**Pseudomonas aeruginosa Regulatory protein PcrH (pcrH)**

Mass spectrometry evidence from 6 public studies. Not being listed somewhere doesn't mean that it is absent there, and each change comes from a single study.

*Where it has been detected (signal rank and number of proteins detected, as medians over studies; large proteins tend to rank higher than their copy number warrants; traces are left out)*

cultured cells | rank 1500 of 2800 (5 studies, 220 to 1900)

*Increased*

nutrient-replete growth vs 48 h nitrogen starvation — Pseudomonas aeruginosa UCBPP-PA14 cells in MOPS minimal medium — quantified only in Nutrient replete (n=4)

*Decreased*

hydrogen peroxide (2 h) vs untreated 2 h control — Pseudomonas aeruginosa clinical isolate LESB58 grown in cation-adjusted Mueller-Hinton broth — 5.3-fold (n=4)
carbenicillin (4 h) vs untreated 4 h control — Pseudomonas aeruginosa clinical isolate LESB58 grown in cation-adjusted Mueller-Hinton broth — 3.9-fold (n=4)
oxaborole-resistant mutant 5 vs wild type — Pseudomonas aeruginosa cultured in LB medium to early stationary phase — quantified only in Wild type (n=4)
oxaborole-resistant mutant 7 vs wild type — Pseudomonas aeruginosa cultured in LB medium to early stationary phase — quantified only in Wild type (n=4)
oxaborole-resistant mutant 10 vs wild type — Pseudomonas aeruginosa cultured in LB medium to early stationary phase — 3.1-fold (n=4)
oxaborole-resistant mutant 11 vs wild type — Pseudomonas aeruginosa cultured in LB medium to early stationary phase — quantified only in Wild type (n=4)